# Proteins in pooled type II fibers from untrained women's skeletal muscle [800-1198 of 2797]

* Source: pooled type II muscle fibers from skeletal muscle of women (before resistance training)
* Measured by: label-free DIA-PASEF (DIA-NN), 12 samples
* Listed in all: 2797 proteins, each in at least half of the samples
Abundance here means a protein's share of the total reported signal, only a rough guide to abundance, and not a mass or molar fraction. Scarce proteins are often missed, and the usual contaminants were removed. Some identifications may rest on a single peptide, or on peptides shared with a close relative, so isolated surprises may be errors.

| Gene name | Protein id | Amount (ppm) |
| --- | --- | --- |
| XPO4 | Q9C0E2 | 120 |
| CZIB | Q9NWV4 | 120 |
| C11orf54 | Q9H0W9 | 120 |
| NAMPT | P43490 | 120 |
| SLMAP | Q14BN4 | 120 |
| RPS6KA3 | P51812 | 120 |
| LANCL1 | O43813 | 120 |
| KCNC1 | P48547 | 120 |
| TRIP10 | Q15642 | 120 |
| HNRNPAB | Q99729 | 120 |
| OGN | P20774 | 110 |
| MPC2 | O95563 | 110 |
| FIS1 | Q9Y3D6 | 110 |
| PUDP | Q08623 | 110 |
| NEXN | Q0ZGT2 | 110 |
| SNTB2 | Q13425 | 110 |
| UBE2B | P63146 | 110 |
| LYPLA1 | O75608 | 110 |
| MAOB | P27338 | 110 |
| HNRNPA3 | P51991 | 110 |
| VWF | P04275 | 110 |
| NSFL1C | Q9UNZ2 | 110 |
| XPNPEP1 | Q9NQW7 | 110 |
| SNTB1 | Q13884 | 110 |
| RBP4 | P02753 | 110 |
| PRPS1 | P60891 | 110 |
| TMEM43 | Q9BTV4 | 110 |
| CSNK2B | P67870 | 110 |
| UBTF | P17480 | 110 |
| SIRT5 | Q9NXA8 | 110 |
| LMLN | Q96KR4 | 110 |
| POTEE | Q6S8J3 | 110 |
| GLRX3 | O76003 | 110 |
| TMEM205 | Q6UW68 | 110 |
| SEC22B | O75396 | 110 |
| TOMM70 | O94826 | 110 |
| YWHAB | P31946 | 110 |
| RBX1 | P62877 | 110 |
| CTSB | P07858 | 110 |
| GET3 | O43681 | 110 |
| LIMS1 | P48059 | 110 |
| RPL24 | P83731 | 110 |
| PCCA | P05165 | 110 |
| BDH1 | Q02338 | 110 |
| XRCC6 | P12956 | 110 |
| PRKCSH | P14314 | 110 |
| PSMB4 | P28070 | 110 |
| CPA3 | P15088 | 110 |
| LCMT1 | Q9UIC8 | 110 |
| UBE2N | P61088 | 110 |
| MYH6 | P13533 | 110 |
| DNPH1 | O43598 | 110 |
| DCTPP1 | Q9H773 | 110 |
| EEF1D | P29692 | 110 |
| IGHM | P01871 | 110 |
| RALA | P11233 | 100 |
| PCCB | P05166 | 100 |
| SPTA1 | P02549 | 100 |
| VTN | P04004 | 100 |
| MAT2B | Q9NZL9 | 100 |
| PSMD10 | O75832 | 100 |
| OPA1 | O60313 | 100 |
| RPS3 | P23396 | 100 |
| UCHL1 | P09936 | 100 |
| PDIA6 | Q15084 | 100 |
| NDUFC1 | O43677 | 100 |
| GPD2 | P43304 | 100 |
| PGM5 | Q15124 | 100 |
| ILVBL | A1L0T0 | 100 |
| MT-ND2 | P03891 | 100 |
| PTGES2 | Q9H7Z7 | 100 |
| MAPK1 | P28482 | 100 |
| PSMD2 | Q13200 | 100 |
| RAC1 | P63000 | 100 |
| PSMD11 | O00231 | 100 |
| MPST | P25325 | 100 |
| MTX2 | O75431 | 100 |
| PSMA2 | P25787 | 100 |
| L2HGDH | Q9H9P8 | 100 |
| FKBP2 | P26885 | 100 |
| CP | P00450 | 100 |
| RIDA | P52758 | 100 |
| PTPA | Q15257 | 100 |
| C8A | P07357 | 100 |
| HSD17B12 | Q53GQ0 | 100 |
| KPNA1 | P52294 | 100 |
| AHNAK | Q09666 | 100 |
| PEPD | P12955 | 100 |
| FKBP1A | P62942 | 100 |
| PLIN4 | Q96Q06 | 100 |
| IBA57 | Q5T440 | 100 |
| PNP | P00491 | 100 |
| ENOPH1 | Q9UHY7 | 100 |
| ISOC2 | Q96AB3 | 100 |
| HACD1 | B0YJ81 | 100 |
| SLC25A6 | P12236 | 100 |
| BPGM | P07738 | 100 |
| PRDX4 | Q13162 | 99 |
| RAD23A | P54725 | 99 |
| PPP2R2A | P63151 | 99 |
| SGCA | Q16586 | 99 |
| LYPLAL1 | Q5VWZ2 | 98 |
| HNRNPH3 | P31942 | 98 |
| PNPO | Q9NVS9 | 98 |
| CTNNB1 | P35222 | 98 |
| RTCB | Q9Y3I0 | 98 |
| PAFAH1B1 | P43034 | 98 |
| PMPCB | O75439 | 98 |
| CLIC5 | Q9NZA1 | 97 |
| NSF | P46459 | 97 |
| TMOD1 | P28289 | 97 |
| LAMP2 | P13473 | 97 |
| HNRNPH1 | P31943 | 97 |
| BLVRA | P53004 | 97 |
| PSMA7 | O14818 | 97 |
| PDIA4 | P13667 | 97 |
| NIF3L1 | Q9GZT8 | 96 |
| LMOD3 | Q0VAK6 | 96 |
| CMYA5 | Q8N3K9 | 96 |
| PTGR2 | Q8N8N7 | 96 |
| CLU | P10909 | 96 |
| GRPEL1 | Q9HAV7 | 96 |
| PPP1R3A | Q16821 | 95 |
| NAXE | Q8NCW5 | 95 |
| SH3GLB1 | Q9Y371 | 95 |
| MAPT | P10636 | 95 |
| TRAP1 | Q12931 | 95 |
| RAPH1 | Q70E73 | 95 |
| MTAP | Q13126 | 95 |
| ZW10 | O43264 | 95 |
| NCL | P19338 | 95 |
| SRSF3 | P84103 | 95 |
| GLRX | P35754 | 95 |
| PDAP1 | Q13442 | 95 |
| DCN | P07585 | 95 |
| ATP5F1D | P30049 | 95 |
| GANAB | Q14697 | 94 |
| ESYT1 | Q9BSJ8 | 94 |
| FDPS | P14324 | 94 |
| RPSA | P08865 | 94 |
| LGALS3 | P17931 | 94 |
| NAE1 | Q13564 | 94 |
| BGN | P21810 | 94 |
| NDUFA1 | O15239 | 93 |
| NDUFAF3 | Q9BU61 | 93 |
| CYB5A | P00167 | 93 |
| FSD2 | A1L4K1 | 93 |
| TMEM109 | Q9BVC6 | 93 |
| TMT1A | Q9H8H3 | 93 |
| ANK1 | P16157 | 93 |
| CUL4A | Q13619 | 93 |
| POTEJ | P0CG39 | 93 |
| KARS1 | Q15046 | 92 |
| NDUFA11 | Q86Y39 | 92 |
| ART3 | Q13508 | 92 |
| ACACB | O00763 | 92 |
| ARPC4 | P59998 | 92 |
| TIMM44 | O43615 | 92 |
| MT-ND1 | P03886 | 92 |
| CAST | P20810 | 92 |
| IDI1 | Q13907 | 92 |
| PRKG1 | Q13976 | 91 |
| DDX23 | Q9BUQ8 | 91 |
| AIMP1 | Q12904 | 91 |
| SPTAN1 | Q13813 | 91 |
| TMED10 | P49755 | 91 |
| G3BP1 | Q13283 | 91 |
| SSBP1 | Q04837 | 91 |
| CSE1L | P55060 | 90 |
| TUBA3C | P0DPH7 | 90 |
| TAF15 | Q92804 | 90 |
| KYAT1 | Q16773 | 90 |
| UBAC1 | Q9BSL1 | 90 |
| TOM1 | O60784 | 90 |
| PLPBP | O94903 | 90 |
| POLG | P54098 | 89 |
| MAP2K1 | Q02750 | 89 |
| RPS3A | P61247 | 89 |
| RFC4 | P35249 | 89 |
| TNS1 | Q9HBL0 | 89 |
| TMEM143 | Q96AN5 | 89 |
| GNB2 | P62879 | 89 |
| CSNK2A1 | P68400 | 89 |
| APPL1 | Q9UKG1 | 89 |
| COASY | Q13057 | 89 |
| REEP5 | Q00765 | 89 |
| PPP1R2 | P41236 | 88 |
| PLS3 | P13797 | 88 |
| ITIH4 | Q14624 | 88 |
| IGKV4-1 | P06312 | 88 |
| TAGLN2 | P37802 | 88 |
| APCS | P02743 | 88 |
| PDCD5 | O14737 | 88 |
| GPS1 | Q13098 | 87 |
| RAB21 | Q9UL25 | 87 |
| HNRNPU | Q00839 | 87 |
| CDC5L | Q99459 | 87 |
| DDX3X | O00571 | 87 |
| PANK4 | Q9NVE7 | 86 |
| COQ7 | Q99807 | 86 |
| PSMB3 | P49720 | 86 |
| EIF4A1 | P60842 | 85 |
| UBAP2 | Q5T6F2 | 85 |
| FHOD1 | Q9Y613 | 85 |
| RDX | P35241 | 85 |
| TINAGL1 | Q9GZM7 | 85 |
| SLIRP | Q9GZT3 | 85 |
| MBNL1 | Q9NR56 | 85 |
| S100A4 | P26447 | 85 |
| GMPR | P36959 | 84 |
| DHRS7C | A6NNS2 | 84 |
| FLII | Q13045 | 84 |
| RPL27 | P61353 | 84 |
| USP5 | P45974 | 84 |
| ANK3 | Q12955 | 84 |
| SKP1 | P63208 | 84 |
| PSMC6 | P62333 | 84 |
| CUL5 | Q93034 | 84 |
| NIT2 | Q9NQR4 | 83 |
| CAPZA1 | P52907 | 83 |
| TRIM54 | Q9BYV2 | 83 |
| MICOS10 | Q5TGZ0 | 83 |
| PLAA | Q9Y263 | 83 |
| ATP5MJ | P56378 | 83 |
| CCS | O14618 | 83 |
| ACADSB | P45954 | 83 |
| KIF5B | P33176 | 83 |
| STOM | P27105 | 83 |
| UBQLN1 | Q9UMX0 | 83 |
| PSMF1 | Q92530 | 83 |
| FLNA | P21333 | 83 |
| SERPING1 | P05155 | 83 |
| EIF4H | Q15056 | 83 |
| DHX9 | Q08211 | 83 |
| MDP1 | Q86V88 | 82 |
| HINT3 | Q9NQE9 | 82 |
| TIMM50 | Q3ZCQ8 | 82 |
| CSDE1 | O75534 | 82 |
| CDNF | Q49AH0 | 82 |
| PRPF6 | O94906 | 82 |
| EPDR1 | Q9UM22 | 82 |
| ENSA | O43768 | 82 |
| SLC22A25 | Q6T423 | 82 |
| ENDOG | Q14249 | 81 |
| ALAD | P13716 | 81 |
| RTRAF | Q9Y224 | 81 |
| UBE2M | P61081 | 80 |
| FXR1 | P51114 | 80 |
| PPME1 | Q9Y570 | 80 |
| PEBP4 | Q96S96 | 80 |
| MICAL3 | Q7RTP6 | 80 |
| FAHD1 | Q6P587 | 80 |
| HDHD2 | Q9H0R4 | 80 |
| SPR | P35270 | 80 |
| BCAT2 | O15382 | 80 |
| RPS16 | P62249 | 80 |
| PFKFB1 | P16118 | 80 |
| COPS6 | Q7L5N1 | 80 |
| MYH14 | Q7Z406 | 80 |
| HSPA4 | P34932 | 79 |
| CFH | P08603 | 79 |
| SPEG | Q15772 | 79 |
| RPL5 | P46777 | 79 |
| GSTM1 | P09488 | 79 |
| PSMD5 | Q16401 | 79 |
| TAPT1 | Q6NXT6 | 79 |
| MLIP | Q5VWP3 | 79 |
| FLNB | O75369 | 79 |
| RNPEP | Q9H4A4 | 78 |
| PRXL2A | Q9BRX8 | 78 |
| HSPBP1 | Q9NZL4 | 78 |
| APRT | P07741 | 78 |
| EPHX2 | P34913 | 78 |
| COQ10A | Q96MF6 | 78 |
| ERP29 | P30040 | 78 |
| PPP3R1 | P63098 | 78 |
| SYNJ2BP | P57105 | 78 |
| SMYD2 | Q9NRG4 | 77 |
| GIGYF2 | Q6Y7W6 | 77 |
| BOLA2 | Q9H3K6 | 77 |
| F2 | P00734 | 77 |
| CRKL | P46109 | 77 |
| VPS25 | Q9BRG1 | 77 |
| SPCS2 | Q15005 | 77 |
| RPS6 | P62753 | 77 |
| LYPLA2 | O95372 | 77 |
| HSD17B4 | P51659 | 77 |
| SUGP2 | Q8IX01 | 76 |
| RARS1 | P54136 | 76 |
| GSS | P48637 | 76 |
| MTCH2 | Q9Y6C9 | 76 |
| PIN1 | Q13526 | 76 |
| FBN1 | P35555 | 76 |
| AKR1A1 | P14550 | 76 |
| AP1B1 | Q10567 | 76 |
| BCS1L | Q9Y276 | 76 |
| HINT2 | Q9BX68 | 76 |
| PAFAH1B3 | Q15102 | 76 |
| NDUFA12 | Q9UI09 | 76 |
| HLA-B | P01889 | 75 |
| LSM2 | Q9Y333 | 75 |
| MAPK12 | P53778 | 75 |
| RAB14 | P61106 | 75 |
| VAMP3 | Q15836 | 75 |
| NDUFB11 | Q9NX14 | 75 |
| AKR1C2 | P52895 | 75 |
| PRR33 | A8MZF0 | 74 |
| JPH1 | Q9HDC5 | 74 |
| HRG | P04196 | 74 |
| DBT | P11182 | 74 |
| CPNE1 | Q99829 | 74 |
| ITIH5 | Q86UX2 | 74 |
| NAXD | Q8IW45 | 74 |
| SYPL2 | Q5VXT5 | 73 |
| CUL1 | Q13616 | 73 |
| ARG1 | P05089 | 73 |
| EIF4E | P06730 | 73 |
| TACO1 | Q9BSH4 | 73 |
| PSMD7 | P51665 | 73 |
| TGFBI | Q15582 | 73 |
| OPLAH | O14841 | 73 |
| ELOB | Q15370 | 73 |
| LGALSL | Q3ZCW2 | 73 |
| ANXA1 | P04083 | 73 |
| RAP1A | P62834 | 73 |
| TXNRD1 | Q16881 | 73 |
| RPS10 | P46783 | 73 |
| NDUFB5 | O43674 | 72 |
| EIF3M | Q7L2H7 | 72 |
| SCRN2 | Q96FV2 | 72 |
| PSMC2 | P35998 | 72 |
| EIF4G1 | Q04637 | 72 |
| PDK2 | Q15119 | 72 |
| RPL10A | P62906 | 72 |
| IQGAP1 | P46940 | 72 |
| ARL3 | P36405 | 72 |
| HNRNPD | Q14103 | 72 |
| HIKESHI | Q53FT3 | 72 |
| FAHD2A | Q96GK7 | 72 |
| PCBP2 | Q15366 | 72 |
| TLN1 | Q9Y490 | 72 |
| CAVIN4 | Q5BKX8 | 72 |
| ISCA2 | Q86U28 | 71 |
| AQP1 | P29972 | 71 |
| CAPNS1 | P04632 | 71 |
| PRELP | P51888 | 71 |
| GSTZ1 | O43708 | 71 |
| H3-3A | P84243 | 71 |
| GMPPB | Q9Y5P6 | 71 |
| PGLS | O95336 | 71 |
| ALDH7A1 | P49419 | 71 |
| APOD | P05090 | 71 |
| RPS15A | P62244 | 71 |
| G3BP2 | Q9UN86 | 70 |
| IVD | P26440 | 70 |
| GFM1 | Q96RP9 | 70 |
| UGGT1 | Q9NYU2 | 70 |
| PROB1 | E7EW31 | 70 |
| NDUFB6 | O95139 | 70 |
| ERN1 | O75460 | 70 |
| SURF1 | Q15526 | 70 |
| NISCH | Q9Y2I1 | 69 |
| CPT1B | Q92523 | 69 |
| MAP1LC3B2 | A6NCE7 | 69 |
| ATP6V1A | P38606 | 69 |
| DNM2 | P50570 | 69 |
| PBDC1 | Q9BVG4 | 69 |
| ACOT9 | Q9Y305 | 69 |
| PDP1 | Q9P0J1 | 68 |
| NDUFAF2 | Q8N183 | 68 |
| CES2 | O00748 | 68 |
| GLOD4 | Q9HC38 | 68 |
| PPP1R1A | Q13522 | 68 |
| SCFD1 | Q8WVM8 | 68 |
| MCCC2 | Q9HCC0 | 68 |
| RPS11 | P62280 | 68 |
| STIM1 | Q13586 | 68 |
| FAH | P16930 | 67 |
| PSMD14 | O00487 | 67 |
| TFB2M | Q9H5Q4 | 67 |
| SRI | P30626 | 67 |
| DDX17 | Q92841 | 67 |
| CMPK1 | P30085 | 67 |
| WDR43 | Q15061 | 67 |
| PGM3 | O95394 | 67 |
| PGD | P52209 | 67 |
| CA4 | P22748 | 67 |
| ITGA7 | Q13683 | 66 |
| NXN | Q6DKJ4 | 66 |
| EIF3A | Q14152 | 66 |
| TPD52L2 | O43399 | 66 |
| USP47 | Q96K76 | 66 |
| ARMT1 | Q9H993 | 66 |
| RAB5B | P61020 | 66 |
| LETM1 | O95202 | 66 |
| RPL21 | P46778 | 66 |
| YARS1 | P54577 | 66 |
| EPB41 | P11171 | 66 |
| RBM3 | P98179 | 65 |